Title: Sus scrofa GMFG (Glia maturation factor)

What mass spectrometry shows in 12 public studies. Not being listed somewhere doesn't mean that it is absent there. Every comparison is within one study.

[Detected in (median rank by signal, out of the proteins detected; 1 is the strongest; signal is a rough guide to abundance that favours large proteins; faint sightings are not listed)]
* airway leukocytes: no. 240 of 2400 (1 study)
* peripheral blood mononuclear cells: no. 430 of 2800 (1 study)
* duodenum: no. 540 of 3500 (1 study)
* lung lower lobe: no. 560 of 3200 (1 study)
* cecum: no. 590 of 3500 (1 study)
* lung: no. 740 of 4600 (1 study)
* jejunum: no. 650 of 3500 (1 study)
* lung upper lobe: no. 600 of 2900 (1 study)
* ileum: no. 660 of 3300 (1 study)
* lung: no. 980 of 4200 (2 studies, 980 to 990)
* blood plasma: no. 600 of 1000 (1 study)
* distal colon: no. 1200 of 3200 (1 study)
* proximal colon: no. 1400 of 3500 (1 study)
* endometrium: no. 2500 of 5100 (1 study)
* liver: no. 2800 of 5600 (1 study)

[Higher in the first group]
* backfat of Ningxiang barrow pigs | 360 days vs 60 days of age | 1.5x (n=3)
* longissimus dorsi muscle of small-body Lijiang pigs | 6 months vs 0 months old, small-body Lijiang pigs | 2x (n=3)
* skeletal muscle (tibialis cranialis) of 3.5-month-old pigs | Duchenne muscular dystrophy model (DMD exon 52 deletion) vs wild type | quantified only in DMD (n=3)